## PF3D7_0408300, Zinc finger Ran-binding domain-containing protein 2 in Plasmodium falciparum [Q9U0K3]

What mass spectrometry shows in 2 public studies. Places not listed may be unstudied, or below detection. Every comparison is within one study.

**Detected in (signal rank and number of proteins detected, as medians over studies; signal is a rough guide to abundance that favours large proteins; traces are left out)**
- asexual blood stage (Plasmodium falciparum with Homo sapiens) — rank 3300 of 5900 (1 study)

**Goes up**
- Plasmodium falciparum parasites in cultured human red blood cells, whole cell lysate; GID2 knockout vs wild type: 2-fold (n=5)
- Plasmodium falciparum IGP2 gametocytes in cultured human red blood cells; DPL deletion vs wild type, day 9: 1.6-fold (n=4)